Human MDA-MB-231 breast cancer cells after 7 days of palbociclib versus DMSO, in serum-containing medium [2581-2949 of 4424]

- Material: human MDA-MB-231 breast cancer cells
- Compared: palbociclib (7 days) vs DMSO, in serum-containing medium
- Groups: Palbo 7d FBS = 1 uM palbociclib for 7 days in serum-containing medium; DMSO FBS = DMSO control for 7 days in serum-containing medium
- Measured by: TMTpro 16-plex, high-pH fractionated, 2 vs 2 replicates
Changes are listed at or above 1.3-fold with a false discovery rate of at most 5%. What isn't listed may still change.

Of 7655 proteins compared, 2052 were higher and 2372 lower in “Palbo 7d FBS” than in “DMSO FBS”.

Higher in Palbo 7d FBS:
Dedicator of cytokinesis protein 5 (DOCK5): 1.5×, 2/2 agree; N-acetylglucosamine-1-phosphodiester alpha-N-acetylglucosaminidase (NAGPA): 1.5×, 2/2 agree; Beta-hexosaminidase subunit beta (HEXB): 1.5×, 2/2 agree; NADH dehydrogenase [ubiquinone] 1 alpha subcomplex subunit 7 (NDUFA7): 1.5×, 2/2 agree; Phosphatidylinositol 5-phosphate 4-kinase type-2 alpha (PIP4K2A): 1.5×, 2/2 agree; Required for meiotic nuclear division protein 1 homolog (RMND1): 1.5×, 2/2 agree; NADH dehydrogenase [ubiquinone] iron-sulfur protein 4, mitochondrial (NDUFS4): 1.5×, 2/2 agree; Prenylcysteine oxidase 1-like (PCYOX1L): 1.5×, 2/2 agree; 45 kDa calcium-binding protein (SDF4): 1.5×, 2/2 agree; Glycosyltransferase 8 domain-containing protein 1 (GLT8D1): 1.5×, 2/2 agree; Patatin-like phospholipase domain-containing protein 2 (PNPLA2): 1.5×, 2/2 agree; STARD3 N-terminal-like protein (STARD3NL): 1.5×, 2/2 agree; Cyclin-dependent kinase 5 (CDK5): 1.5×, 2/2 agree; H(+)/Cl(-) exchange transporter 6 (CLCN6): 1.5×, 2/2 agree; Protein Shroom3 (SHROOM3): 1.5×, 2/2 agree; Receptor expression-enhancing protein 6 (REEP6): 1.5×, 2/2 agree; LIM and cysteine-rich domains protein 1 (LMCD1): 1.5×, 2/2 agree; Protein mono-ADP-ribosyltransferase PARP9 (PARP9): 1.5×, 2/2 agree; Two pore channel protein 1 (TPCN1): 1.5×, 2/2 agree; Probable arginine--tRNA ligase, mitochondrial (RARS2): 1.5×, 2/2 agree; ATP synthase subunit s, mitochondrial (DMAC2L): 1.5×, 2/2 agree.
Endoplasmic reticulum metallopeptidase 1 (ERMP1): 1.5×, 2/2 agree; Protein YIPF5 (YIPF5): 1.5×, 2/2 agree; Death-associated protein 1 (DAP): 1.5×, 2/2 agree; Aminoacylase-1 (ACY1): 1.5×, 2/2 agree; Adenylyl cyclase-associated protein 1 (CAP1): 1.5×, 2/2 agree; Leucine-rich repeat and calponin homology domain-containing protein 4 (LRCH4): 1.5×, 2/2 agree; NADH-ubiquinone oxidoreductase 75 kDa subunit, mitochondrial (NDUFS1): 1.5×, 2/2 agree; Protein phosphatase 1F (PPM1F): 1.5×, 2/2 agree; Retinoid-inducible serine carboxypeptidase (SCPEP1): 1.5×, 2/2 agree; Cysteine desulfurase (NFS1): 1.5×, 2/2 agree; Acetyl-CoA acetyltransferase, cytosolic (ACAT2): 1.5×, 2/2 agree; Protein phosphatase 1 regulatory subunit 12C (PPP1R12C): 1.5×, 2/2 agree; F-actin-capping protein subunit alpha-1 (CAPZA1): 1.5×, 2/2 agree; Protein disulfide-isomerase A3 (PDIA3): 1.5×, 2/2 agree; Protein FAM219A (FAM219A): 1.5×, 2/2 agree; Cytosolic non-specific dipeptidase (CNDP2): 1.5×, 2/2 agree; Mitochondrial-processing peptidase subunit alpha (PMPCA): 1.5×, 2/2 agree; C-Maf-inducing protein (CMIP): 1.5×, 2/2 agree; NADH dehydrogenase [ubiquinone] flavoprotein 2, mitochondrial (NDUFV2): 1.5×, 2/2 agree; Guanylate-binding protein 3 (GBP3): 1.5×, 2/2 agree; 6-phosphogluconate dehydrogenase, decarboxylating (PGD): 1.5×, 2/2 agree.
Lysophosphatidylcholine acyltransferase 2 (LPCAT2): 1.5×, 2/2 agree; Ubiquitin carboxyl-terminal hydrolase 9X (USP9X): 1.5×, 2/2 agree; Bone morphogenetic protein 4 (BMP4): 1.5×, 2/2 agree; Golgi membrane protein 1 (GOLM1): 1.5×, 2/2 agree; LysM and putative peptidoglycan-binding domain-containing protein 3 (LYSMD3): 1.5×, 2/2 agree; Protein disulfide-isomerase A6 (PDIA6): 1.5×, 2/2 agree; Glycerol-3-phosphate dehydrogenase 1-like protein (GPD1L): 1.5×, 2/2 agree; Vesicle-fusing ATPase (NSF): 1.5×, 2/2 agree; Biliverdin reductase A (BLVRA): 1.5×, 2/2 agree; WD repeat-containing protein 11 (WDR11): 1.5×, 2/2 agree; Integrin alpha-2 (ITGA2): 1.5×, 2/2 agree; NADH dehydrogenase [ubiquinone] iron-sulfur protein 8, mitochondrial (NDUFS8): 1.5×, 2/2 agree; Sorting nexin-33 (SNX33): 1.5×, 2/2 agree; 1-acyl-sn-glycerol-3-phosphate acyltransferase gamma (AGPAT3): 1.5×, 2/2 agree; Serine/threonine-protein kinase Nek9 (NEK9): 1.5×, 2/2 agree; Geranylgeranyl transferase type-2 subunit alpha (RABGGTA): 1.5×, 2/2 agree; Beta-1,4-galactosyltransferase 7 (B4GALT7): 1.5×, 2/2 agree; Secretory carrier-associated membrane protein 5 (SCAMP5): 1.5×, 2/2 agree; Ankyrin repeat and BTB/POZ domain-containing protein 1 (ABTB1): 1.5×, 2/2 agree; Multidrug resistance-associated protein 1 (ABCC1): 1.5×, 2/2 agree; Membrane-associated phosphatidylinositol transfer protein 1 (PITPNM1): 1.5×, 2/2 agree.
2-amino-3-ketobutyrate coenzyme A ligase, mitochondrial (GCAT): 1.5×, 2/2 agree; Protein jagged-2 (JAG2): 1.5×, 2/2 agree; Beta-arrestin-1 (ARRB1): 1.5×, 2/2 agree; UPF0462 protein C4orf33 (C4orf33): 1.5×, 2/2 agree; Protein sel-1 homolog 1 (SEL1L): 1.5×, 2/2 agree; cAMP-dependent protein kinase catalytic subunit alpha (PRKACA): 1.5×, 2/2 agree; Sulfate transporter (SLC26A2): 1.5×, 2/2 agree; V-type proton ATPase subunit G 1 (ATP6V1G1): 1.5×, 2/2 agree; Probable N-acetyltransferase 14 (NAT14): 1.5×, 2/2 agree; Palmitoyltransferase ZDHHC13 (ZDHHC13): 1.5×, 2/2 agree; Acyl-CoA 6-desaturase (FADS2): 1.5×, 2/2 agree; EVI5-like protein (EVI5L): 1.5×, 2/2 agree; Dolichyl-diphosphooligosaccharide--protein glycosyltransferase subunit STT3B (STT3B): 1.5×, 2/2 agree; Protein FAM114A2 (FAM114A2): 1.5×, 2/2 agree; Nicotinamide/nicotinic acid mononucleotide adenylyltransferase 1 (NMNAT1): 1.5×, 2/2 agree; RILP-like protein 1 (RILPL1): 1.5×, 2/2 agree; Arf-GAP with SH3 domain, ANK repeat and PH domain-containing protein 2 (ASAP2): 1.5×, 2/2 agree; NADH dehydrogenase [ubiquinone] 1 alpha subcomplex subunit 8 (NDUFA8): 1.5×, 2/2 agree; Oxysterol-binding protein 2 (OSBP2): 1.5×, 2/2 agree; Coactosin-like protein (COTL1): 1.5×, 2/2 agree; Delta(3,5)-Delta(2,4)-dienoyl-CoA isomerase, mitochondrial (ECH1): 1.5×, 2/2 agree.
Collagen alpha-2(IV) chain (COL4A2): 1.5×, 2/2 agree; Acyl-protein thioesterase 2 (LYPLA2): 1.5×, 2/2 agree; Phosphatidylinositol transfer protein alpha isoform (PITPNA): 1.5×, 2/2 agree; F-actin-capping protein subunit alpha-2 (CAPZA2): 1.5×, 2/2 agree; Copper transport protein ATOX1 (ATOX1): 1.5×, 2/2 agree; TRAF-type zinc finger domain-containing protein 1 (TRAFD1): 1.5×, 2/2 agree; Transmembrane 9 superfamily member 2 (TM9SF2): 1.5×, 2/2 agree; Early endosome antigen 1 (EEA1): 1.5×, 2/2 agree; MICAL-like protein 1 (MICALL1): 1.5×, 2/2 agree; Vesicle-associated membrane protein-associated protein B/C (VAPB): 1.5×, 2/2 agree; Dolichyl-diphosphooligosaccharide--protein glycosyltransferase subunit DAD1 (DAD1): 1.5×, 2/2 agree; Ras and Rab interactor 2 (RIN2): 1.5×, 2/2 agree; Profilin-2 (PFN2): 1.5×, 2/2 agree; Inositol polyphosphate 5-phosphatase K (INPP5K): 1.5×, 2/2 agree; NADH dehydrogenase [ubiquinone] iron-sulfur protein 2, mitochondrial (NDUFS2): 1.5×, 2/2 agree; Phospholipid-transporting ATPase IF (ATP11B): 1.5×, 2/2 agree; CD82 antigen (CD82): 1.5×, 2/2 agree; Trafficking protein particle complex subunit 11 (TRAPPC11): 1.5×, 2/2 agree; ADP-ribosylation factor-like protein 4C (ARL4C): 1.5×, 2/2 agree; Lysosomal alpha-mannosidase (MAN2B1): 1.5×, 2/2 agree; Procollagen galactosyltransferase 1 (COLGALT1): 1.5×, 2/2 agree.
AP-5 complex subunit zeta-1 (AP5Z1): 1.5×, 2/2 agree; Acyl-coenzyme A diphosphatase NUDT19 (NUDT19): 1.5×, 2/2 agree; Phosphatidylinositol 4-phosphate 3-kinase C2 domain-containing subunit alpha (PIK3C2A): 1.5×, 2/2 agree; CD166 antigen (ALCAM): 1.5×, 2/2 agree; Slit homolog 2 protein (SLIT2): 1.5×, 2/2 agree; Reticulon-3 (RTN3): 1.5×, 2/2 agree; cAMP-dependent protein kinase inhibitor gamma (PKIG): 1.5×, 2/2 agree; Semaphorin-3C (SEMA3C): 1.5×, 2/2 agree; FHF complex subunit HOOK-interacting protein 2B (FHIP2B): 1.5×, 2/2 agree; Coatomer subunit beta' (COPB2): 1.5×, 2/2 agree; Maleylacetoacetate isomerase (GSTZ1): 1.5×, 2/2 agree; Sodium channel protein type 5 subunit alpha (SCN5A): 1.5×, 2/2 agree; Interleukin-18 (IL18): 1.5×, 2/2 agree; Cystatin-S (CST4): 1.5×, 2/2 agree; 3-ketoacyl-CoA thiolase, mitochondrial (ACAA2): 1.5×, 2/2 agree; Alpha-soluble NSF attachment protein (NAPA): 1.5×, 2/2 agree; Interferon-induced GTP-binding protein Mx1 (MX1): 1.5×, 2/2 agree; Polypeptide N-acetylgalactosaminyltransferase 4 (GALNT4): 1.5×, 2/2 agree; Actin-related protein 2/3 complex subunit 4 (ARPC4): 1.5×, 2/2 agree; N-acetylneuraminate-9-phosphate synthase (NANS): 1.5×, 2/2 agree; Golgi apparatus protein 1 (GLG1): 1.5×, 2/2 agree.
Tubulin beta-2A chain (TUBB2A): 1.5×, 2/2 agree; UMP-CMP kinase (CMPK1): 1.5×, 2/2 agree; DnaJ homolog subfamily B member 11 (DNAJB11): 1.5×, 2/2 agree; Serine/threonine-protein phosphatase 2B catalytic subunit gamma isoform (PPP3CC): 1.5×, 2/2 agree; Amyloid beta precursor protein binding family B member 2 (APBB2): 1.5×, 2/2 agree; Tyrosine-protein kinase Yes (YES1): 1.5×, 2/2 agree; Eukaryotic translation initiation factor 4E-binding protein 2 (EIF4EBP2): 1.5×, 2/2 agree; Pleckstrin homology domain-containing family J member 1 (PLEKHJ1): 1.5×, 2/2 agree; Proteasome activator complex subunit 1 (PSME1): 1.5×, 2/2 agree; Phosphofurin acidic cluster sorting protein 1 (PACS1): 1.5×, 2/2 agree; Dedicator of cytokinesis protein 9 (DOCK9): 1.5×, 2/2 agree; Frizzled-6 (FZD6): 1.5×, 2/2 agree; 1-phosphatidylinositol 4,5-bisphosphate phosphodiesterase gamma-2 (PLCG2): 1.5×, 2/2 agree; Semaphorin-7A (SEMA7A): 1.5×, 2/2 agree; NAD-dependent malic enzyme, mitochondrial (ME2): 1.5×, 2/2 agree; Dihydrolipoyl dehydrogenase, mitochondrial (DLD): 1.5×, 2/2 agree; Bcl2-associated agonist of cell death (BAD): 1.5×, 2/2 agree; Visinin-like protein 1 (VSNL1): 1.5×, 2/2 agree; Discoidin, CUB and LCCL domain-containing protein 2 (DCBLD2): 1.5×, 2/2 agree; Vacuolar protein sorting-associated protein 26B (VPS26B): 1.5×, 2/2 agree; Calpain small subunit 1 (CAPNS1): 1.5×, 2/2 agree.
Protein TANC1 (TANC1): 1.4×, 2/2 agree; Secernin-2 (SCRN2): 1.4×, 2/2 agree; Voltage-gated hydrogen channel 1 (HVCN1): 1.4×, 2/2 agree; Alpha-mannosidase 2 (MAN2A1): 1.4×, 2/2 agree; Peroxiredoxin-2 (PRDX2): 1.4×, 2/2 agree; Coronin-2B (CORO2B): 1.4×, 2/2 agree; Regulator of microtubule dynamics protein 1 (RMDN1): 1.4×, 2/2 agree; Peripheral plasma membrane protein CASK (CASK): 1.4×, 2/2 agree; B-cell receptor-associated protein 29 (BCAP29): 1.4×, 2/2 agree; Carnitine O-palmitoyltransferase 1, liver isoform (CPT1A): 1.4×, 2/2 agree; Flotillin-1 (FLOT1): 1.4×, 2/2 agree; Isoleucine--tRNA ligase, mitochondrial (IARS2): 1.4×, 2/2 agree; Mitogen-activated protein kinase kinase kinase 11 (MAP3K11): 1.4×, 2/2 agree; A-kinase anchor protein 13 (AKAP13): 1.4×, 2/2 agree; Mammalian ependymin-related protein 1 (EPDR1): 1.4×, 2/2 agree; Dynactin subunit 1 (DCTN1): 1.4×, 2/2 agree; Actin-related protein 2/3 complex subunit 2 (ARPC2): 1.4×, 2/2 agree; BBSome complex member BBS2 (BBS2): 1.4×, 2/2 agree; Hippocalcin-like protein 1 (HPCAL1): 1.4×, 2/2 agree; Metalloproteinase inhibitor 1 (TIMP1): 1.4×, 2/2 agree; Protein NDRG3 (NDRG3): 1.4×, 2/2 agree.
Talin-1 (TLN1): 1.4×, 2/2 agree; Uncharacterized protein KIAA0513 (KIAA0513): 1.4×, 2/2 agree; DnaJ homolog subfamily C member 13 (DNAJC13): 1.4×, 2/2 agree; Methylmalonyl-CoA mutase, mitochondrial (MMUT): 1.4×, 2/2 agree; CAP-Gly domain-containing linker protein 4 (CLIP4): 1.4×, 2/2 agree; Proton-coupled zinc antiporter SLC30A9, mitochondrial (SLC30A9): 1.4×, 2/2 agree; Hydroxysteroid dehydrogenase-like protein 2 (HSDL2): 1.4×, 2/2 agree; Ester hydrolase C11orf54 (C11orf54): 1.4×, 2/2 agree; Arf-GAP with coiled-coil, ANK repeat and PH domain-containing protein 2 (ACAP2): 1.4×, 2/2 agree; Ketosamine-3-kinase (FN3KRP): 1.4×, 2/2 agree; Thioredoxin reductase 1, cytoplasmic (TXNRD1): 1.4×, 2/2 agree; Cathepsin Z (CTSZ): 1.4×, 2/2 agree; Rho GTPase-activating protein 31 (ARHGAP31): 1.4×, 2/2 agree; Heme-binding protein 2 (HEBP2): 1.4×, 2/2 agree; Probable E3 ubiquitin-protein ligase HERC4 (HERC4): 1.4×, 2/2 agree; Patatin-like phospholipase domain-containing protein 4 (PNPLA4): 1.4×, 2/2 agree.

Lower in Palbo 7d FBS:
KAT8 regulatory NSL complex subunit 3 (KANSL3): 1.7×, 2/2 agree; Treacle protein (TCOF1): 1.7×, 2/2 agree; tRNA:m(4)X modification enzyme TRM13 homolog (TRMT13): 1.7×, 2/2 agree; Protein SSXT (SS18): 1.7×, 2/2 agree; Zinc finger CCCH domain-containing protein 13 (ZC3H13): 1.7×, 2/2 agree; NAD(P)H dehydrogenase [quinone] 1 (NQO1): 1.7×, 2/2 agree; Protein MMS22-like (MMS22L): 1.7×, 2/2 agree; Nucleoporin NUP35 (NUP35): 1.7×, 2/2 agree; La-related protein 4 (LARP4): 1.7×, 2/2 agree; RNA-binding protein with serine-rich domain 1 (RNPS1): 1.7×, 2/2 agree; Ankyrin repeat domain-containing protein 11 (ANKRD11): 1.7×, 2/2 agree.
G patch domain-containing protein 8 (GPATCH8): 1.7×, 2/2 agree; Dimethyladenosine transferase 2, mitochondrial (TFB2M): 1.7×, 2/2 agree; PAX-interacting protein 1 (PAXIP1): 1.7×, 2/2 agree; Thymocyte nuclear protein 1 (THYN1): 1.7×, 2/2 agree; Nuclear protein AMMECR1 (AMMECR1): 1.7×, 2/2 agree; Histone deacetylase complex subunit SAP18 (SAP18): 1.7×, 2/2 agree; POU domain, class 2, transcription factor 1 (POU2F1): 1.7×, 2/2 agree; AT-rich interactive domain-containing protein 4B (ARID4B): 1.7×, 2/2 agree; Riboflavin kinase (RFK): 1.7×, 2/2 agree; Lysosomal thioesterase PPT2 (PPT2): 1.7×, 2/2 agree; Large ribosomal subunit protein eL30 (RPL30): 1.7×, 2/2 agree.
28 kDa heat- and acid-stable phosphoprotein (PDAP1): 1.7×, 2/2 agree; E3 ISG15--protein ligase HERC5 (HERC5): 1.7×, 2/2 agree; Mediator of RNA polymerase II transcription subunit 9 (MED9): 1.7×, 2/2 agree; Nuclear inhibitor of protein phosphatase 1 (PPP1R8): 1.7×, 2/2 agree; 26S proteasome regulatory subunit 4 (PSMC1): 1.7×, 2/2 agree; DnaJ homolog subfamily B member 6 (DNAJB6): 1.7×, 2/2 agree; Sodium-dependent multivitamin transporter (SLC5A6): 1.7×, 2/2 agree; G patch domain-containing protein 1 (GPATCH1): 1.7×, 2/2 agree; Nucleolar protein 56 (NOP56): 1.7×, 2/2 agree; DNA-directed RNA polymerases I and III subunit RPAC2 (POLR1D): 1.7×, 2/2 agree; RecQ-mediated genome instability protein 1 (RMI1): 1.7×, 2/2 agree.
KAT8 regulatory NSL complex subunit 1 (KANSL1): 1.7×, 2/2 agree; Chromatin-remodeling ATPase INO80 (INO80): 1.7×, 2/2 agree; Barrier-to-autointegration factor (BANF1): 1.7×, 2/2 agree; ATP-dependent DNA helicase Q5 (RECQL5): 1.7×, 2/2 agree; Small ribosomal subunit protein uS11 (RPS14): 1.7×, 2/2 agree; Small ribosomal subunit protein uS5 (RPS2): 1.7×, 2/2 agree; Mesoderm induction early response protein 1 (MIER1): 1.7×, 2/2 agree; Eukaryotic translation initiation factor 3 subunit I (EIF3I): 1.7×, 2/2 agree; Sin3 histone deacetylase corepressor complex component SDS3 (SUDS3): 1.7×, 2/2 agree; Cleavage and polyadenylation specificity factor subunit 2 (CPSF2): 1.7×, 2/2 agree; Nuclear receptor subfamily 2 group C member 2 (NR2C2): 1.7×, 2/2 agree.
Diphthine methyl ester synthase (DPH5): 1.6×, 2/2 agree; Large ribosomal subunit protein eL6 (RPL6): 1.6×, 2/2 agree; RING-type E3 ubiquitin-protein ligase PPIL2 (PPIL2): 1.6×, 2/2 agree; Protein ENL (MLLT1): 1.6×, 2/2 agree; INO80 complex subunit B (INO80B): 1.6×, 2/2 agree; Protein CASC3 (CASC3): 1.6×, 2/2 agree; HAUS augmin-like complex subunit 1 (HAUS1): 1.6×, 2/2 agree; Ubiquitin-ribosomal protein eS31 fusion protein (RPS27A): 1.6×, 2/2 agree; Chromobox protein homolog 8 (CBX8): 1.6×, 2/2 agree; Origin recognition complex subunit 4 (ORC4): 1.6×, 2/2 agree; Large ribosomal subunit protein uL6 (RPL9): 1.6×, 2/2 agree.
Zinc finger protein 592 (ZNF592): 1.6×, 2/2 agree; Nucleolar pre-ribosomal-associated protein 1 (URB1): 1.6×, 2/2 agree; 5'-nucleotidase domain-containing protein 1 (NT5DC1): 1.6×, 2/2 agree; Negative elongation factor A (NELFA): 1.6×, 2/2 agree; HAUS augmin-like complex subunit 4 (HAUS4): 1.6×, 2/2 agree; WD repeat-containing protein 62 (WDR62): 1.6×, 2/2 agree; TERF1-interacting nuclear factor 2 (TINF2): 1.6×, 2/2 agree; Methionine aminopeptidase 1 (METAP1): 1.6×, 2/2 agree; Ketohexokinase (KHK): 1.6×, 2/2 agree; Polyadenylate-binding protein 4 (PABPC4): 1.6×, 2/2 agree; ATP-binding cassette sub-family E member 1 (ABCE1): 1.6×, 2/2 agree.
Large ribosomal subunit protein eL27 (RPL27): 1.6×, 2/2 agree; Large ribosomal subunit protein uL16 (RPL10): 1.6×, 2/2 agree; Large ribosomal subunit protein uL23 (RPL23A): 1.6×, 2/2 agree; Symplekin (SYMPK): 1.6×, 2/2 agree; Eukaryotic translation initiation factor 3 subunit F (EIF3F): 1.6×, 2/2 agree; Small ribosomal subunit protein eS17 (RPS17): 1.6×, 2/2 agree; Large ribosomal subunit protein eL38 (RPL38): 1.6×, 2/2 agree; RNA/RNP complex-1-interacting phosphatase (DUSP11): 1.6×, 2/2 agree; SS18-like protein 2 (SS18L2): 1.6×, 2/2 agree; TAR DNA-binding protein 43 (TARDBP): 1.6×, 2/2 agree; Pseudouridylate synthase TRUB1 (TRUB1): 1.6×, 2/2 agree.
Heterogeneous nuclear ribonucleoprotein Q (SYNCRIP): 1.6×, 2/2 agree; Protein TASOR 2 (TASOR2): 1.6×, 2/2 agree; Calpain-15 (CAPN15): 1.6×, 2/2 agree; Heat shock 70 kDa protein 1B (HSPA1B): 1.6×, 2/2 agree; Ligand-dependent nuclear receptor-interacting factor 1 (LRIF1): 1.6×, 2/2 agree; CD2 antigen cytoplasmic tail-binding protein 2 (CD2BP2): 1.6×, 2/2 agree; Large ribosomal subunit protein eL39 (RPL39): 1.6×, 2/2 agree; Y-box-binding protein 1 (YBX1): 1.6×, 2/2 agree; Poly(rC)-binding protein 2 (PCBP2): 1.6×, 2/2 agree; Small ribosomal subunit protein uS9 (RPS16): 1.6×, 2/2 agree; RNA polymerase II elongation factor ELL2 (ELL2): 1.6×, 2/2 agree.
Small nuclear ribonucleoprotein F (SNRPF): 1.6×, 2/2 agree; Actin-related protein 6 (ACTR6): 1.6×, 2/2 agree; Large ribosomal subunit protein uL22 (RPL17): 1.6×, 2/2 agree; Protein FAM50A (FAM50A): 1.6×, 2/2 agree; Coiled-coil domain-containing protein 174 (CCDC174): 1.6×, 2/2 agree; Zinc finger protein ubi-d4 (DPF2): 1.6×, 2/2 agree; Molybdopterin synthase catalytic subunit (MOCS2): 1.6×, 2/2 agree; Heat shock factor protein 1 (HSF1): 1.6×, 2/2 agree; GAS2-like protein 3 (GAS2L3): 1.6×, 2/2 agree; Apoptosis inhibitor 5 (API5): 1.6×, 2/2 agree; Pumilio homolog 2 (PUM2): 1.6×, 2/2 agree.
Protein LSM14 homolog B (LSM14B): 1.6×, 2/2 agree; Glucocorticoid modulatory element-binding protein 2 (GMEB2): 1.6×, 2/2 agree; Unconventional myosin-Vb (MYO5B): 1.6×, 2/2 agree; Protein lin-9 homolog (LIN9): 1.6×, 2/2 agree; Methylosome subunit pICln (CLNS1A): 1.6×, 2/2 agree; Transcriptional enhancer factor TEF-1 (TEAD1): 1.6×, 2/2 agree; Mastermind-like protein 1 (MAML1): 1.6×, 2/2 agree; Lysine-specific demethylase 9 (RSBN1): 1.6×, 2/2 agree; Centrosomal protein 43 (CEP43): 1.6×, 2/2 agree; Pseudouridylate synthase RPUSD4, mitochondrial (RPUSD4): 1.6×, 2/2 agree; Death domain-associated protein 6 (DAXX): 1.6×, 2/2 agree.
Large ribosomal subunit protein eL18 (RPL18): 1.6×, 2/2 agree; DNA-3-methyladenine glycosylase (MPG): 1.6×, 2/2 agree; Small glutamine-rich tetratricopeptide repeat-containing protein alpha (SGTA): 1.6×, 2/2 agree; DNA-directed RNA polymerases I, II, and III subunit RPABC3 (POLR2H): 1.6×, 2/2 agree; IQCJ-SCHIP1 readthrough transcript protein (IQCJ-SCHIP1): 1.6×, 2/2 agree; Ubiquitin-conjugating enzyme E2 E1 (UBE2E1): 1.6×, 2/2 agree; Nitric oxide-associated protein 1 (NOA1): 1.6×, 2/2 agree; Protein CUSTOS (CUSTOS): 1.6×, 2/2 agree; Small ribosomal subunit protein eS27 (RPS27): 1.6×, 2/2 agree; Cell division cycle-associated protein 2 (CDCA2): 1.6×, 2/2 agree; DAZ-associated protein 1 (DAZAP1): 1.6×, 2/2 agree.
Large ribosomal subunit protein eL15 (RPL15): 1.6×, 2/2 agree; Small ribosomal subunit protein eS6 (RPS6): 1.6×, 2/2 agree; Ankyrin repeat domain-containing protein 39 (ANKRD39): 1.6×, 2/2 agree; Guanosine-3',5'-bis(diphosphate) 3'-pyrophosphohydrolase MESH1 (HDDC3): 1.6×, 2/2 agree; CXXC-type zinc finger protein 1 (CXXC1): 1.6×, 2/2 agree; Transcription termination factor 3, mitochondrial (MTERF3): 1.6×, 2/2 agree; G patch domain-containing protein 2 (GPATCH2): 1.6×, 2/2 agree; DCN1-like protein 4 (DCUN1D4): 1.6×, 2/2 agree; General transcription factor II-I (GTF2I): 1.6×, 2/2 agree; Cell division cycle and apoptosis regulator protein 1 (CCAR1): 1.6×, 2/2 agree; tRNA (guanine(26)-N(2))-dimethyltransferase (TRMT1): 1.6×, 2/2 agree.
UPF0711 protein C18orf21 (C18orf21): 1.6×, 2/2 agree; Large ribosomal subunit protein uL5 (RPL11): 1.6×, 2/2 agree; mRNA-capping enzyme (RNGTT): 1.6×, 2/2 agree; Kinetochore-associated protein 1 (KNTC1): 1.6×, 2/2 agree; KH domain-containing, RNA-binding, signal transduction-associated protein 1 (KHDRBS1): 1.6×, 2/2 agree; WD repeat-containing protein WRAP73 (WRAP73): 1.6×, 2/2 agree; Ubiquitin-like-conjugating enzyme ATG3 (ATG3): 1.6×, 2/2 agree; Small ribosomal subunit protein uS3 (RPS3): 1.6×, 2/2 agree; NHP2-like protein 1 (SNU13): 1.6×, 2/2 agree; MYG1 exonuclease (MYG1): 1.6×, 2/2 agree; F-box-like/WD repeat-containing protein TBL1XR1 (TBL1XR1): 1.6×, 2/2 agree.
Cell division cycle protein 27 homolog (CDC27): 1.6×, 2/2 agree; Protein arginine N-methyltransferase 3 (PRMT3): 1.6×, 2/2 agree; Nucleolar protein 58 (NOP58): 1.6×, 2/2 agree; Telomeric repeat-binding factor 2 (TERF2): 1.6×, 2/2 agree; Ubiquitin carboxyl-terminal hydrolase BAP1 (BAP1): 1.6×, 2/2 agree; Porphobilinogen deaminase (HMBS): 1.6×, 2/2 agree; Peptidyl-prolyl cis-trans isomerase G (PPIG): 1.6×, 2/2 agree; Kinetochore-associated protein DSN1 homolog (DSN1): 1.6×, 2/2 agree; TRPM8 channel-associated factor 1 (TCAF1): 1.6×, 2/2 agree; Pre-mRNA-splicing factor 38A (PRPF38A): 1.6×, 2/2 agree; Non-POU domain-containing octamer-binding protein (NONO): 1.6×, 2/2 agree.
Histone-lysine N-methyltransferase EHMT1 (EHMT1): 1.6×, 2/2 agree; THUMP domain-containing protein 1 (THUMPD1): 1.6×, 2/2 agree; Transcription elongation factor A protein 3 (TCEA3): 1.6×, 2/2 agree; Protein LSM12 (LSM12): 1.6×, 2/2 agree; Large ribosomal subunit protein eL14 (RPL14): 1.6×, 2/2 agree; A-kinase anchor protein 8 (AKAP8): 1.6×, 2/2 agree; Transcriptional adapter 3 (TADA3): 1.6×, 2/2 agree; Serine/threonine-protein kinase LATS1 (LATS1): 1.6×, 2/2 agree; 5'(3')-deoxyribonucleotidase, cytosolic type (NT5C): 1.6×, 2/2 agree; Transformer-2 protein homolog alpha (TRA2A): 1.6×, 2/2 agree; Nucleoporin NUP42 (NUP42): 1.6×, 2/2 agree.
Lariat debranching enzyme (DBR1): 1.6×, 2/2 agree; TATA box-binding protein-associated factor RNA polymerase I subunit C (TAF1C): 1.6×, 2/2 agree; Heterogeneous nuclear ribonucleoprotein U-like protein 1 (HNRNPUL1): 1.6×, 2/2 agree; Equilibrative nucleoside transporter 1 (SLC29A1): 1.6×, 2/2 agree; Large ribosomal subunit protein eL28 (RPL28): 1.6×, 2/2 agree; Ribose-5-phosphate isomerase (RPIA): 1.6×, 2/2 agree; Cold shock domain-containing protein E1 (CSDE1): 1.6×, 2/2 agree; Zinc finger protein 280C (ZNF280C): 1.6×, 2/2 agree; Rhotekin (RTKN): 1.6×, 2/2 agree; Cytoplasmic dynein 2 intermediate chain 2 (DYNC2I2): 1.6×, 2/2 agree; Large ribosomal subunit protein uL30 (RPL7): 1.6×, 2/2 agree.
Spliceosome associated factor 3, U4/U6 recycling protein (SART3): 1.6×, 2/2 agree; MAP kinase-activating death domain protein (MADD): 1.6×, 2/2 agree; Transcription initiation factor IIE subunit beta (GTF2E2): 1.6×, 2/2 agree; Zinc finger protein 740 (ZNF740): 1.6×, 2/2 agree; MSL complex subunit 3 (MSL3): 1.6×, 2/2 agree; Large ribosomal subunit protein uL15 (RPL27A): 1.6×, 2/2 agree; Nuclear receptor subfamily 2 group C member 1 (NR2C1): 1.6×, 2/2 agree; Large ribosomal subunit protein eL43 (RPL37A): 1.6×, 2/2 agree; Leucine-rich repeat and WD repeat-containing protein 1 (LRWD1): 1.6×, 2/2 agree.